Homo sapiens ZNF524, Zinc finger protein 524 [Q96C55]

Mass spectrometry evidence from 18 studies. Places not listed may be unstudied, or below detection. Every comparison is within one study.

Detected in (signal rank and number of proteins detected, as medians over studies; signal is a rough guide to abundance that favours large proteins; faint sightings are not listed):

iPSC-derived macrophages: rank 2300 of 9100 (1 study)
KM12 cells: rank 2200 of 6700 (1 study)
colon organoids: rank 3800 of 6800 (1 study)
CD4+ T cells: rank 4200 of 7700 (2 studies, 3700 to 4800)
HEK293 cells: rank 4500 of 7100 (1 study)
Merkel cell carcinoma xenograft tumor (Homo sapiens with Mus musculus): rank 5900 of 11000 (1 study)
SW1463 cells: rank 5800 of 8600 (1 study)
MDA-MB-468 cells: rank 6500 of 11000 (1 study)
SK-MEL-28 cells: rank 7400 of 11000 (1 study)
LS180 cells: rank 7500 of 11000 (1 study)

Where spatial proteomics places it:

nucleus: NCI-H727 cells

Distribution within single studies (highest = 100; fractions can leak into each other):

SUM185PE cells 100, HCC1937 cells 99, MDA-MB-468 cells 72, BT-549 cells 56, down to HCC1599 cells 25
Kasumi-10 cells 100, MHH-CALL-4 cells 95, MHH-CALL-3 cells 83, ALL-PO cells 83, down to MOLT-4 cells 32

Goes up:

human A375 melanoma cells | vemurafenib (24 h) vs untreated | 2.1-fold (n=3)
human SEM B-cell acute lymphoblastic leukemia cells carrying an auxin-inducible degron on CTCF | CTCF degradation by IAA (48 h) vs untreated | 1.3-fold (n=3)

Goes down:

human HEK293T cells | MG132 vs DMSO in complete medium | 2.1-fold (n=4)
human HEK293T cells | MLN4924 vs DMSO in complete medium | 1.9-fold (n=4)
human HEK293T cells | MG132 vs DMSO in cysteine-free medium | 2.4-fold (n=4)

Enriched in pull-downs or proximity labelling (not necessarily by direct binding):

streptavidin pull-downs of BirA*-ZNF524 from nuclear extracts of human U2OS cells | BirA*-ZNF524 wild type vs BirA*-ZNF524 ZF2 mutant proximity labeling | 3.8-fold (n=4)

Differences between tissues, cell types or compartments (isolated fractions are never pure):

Homo sapiens CD4+ T cells | nucleus vs cytosol, resting cells | 7.4-fold higher (n=3)

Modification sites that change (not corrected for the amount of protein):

S5 phosphorylation (Q96C55): human BT-474 cells | 10% serum (10 min) vs untreated | 1.9-fold lower (n=4)
S5 phosphorylation (Q96C55): human cardiac myocytes (HCM) in culture | 10% serum (10 min) vs untreated | 6-fold lower (n=4)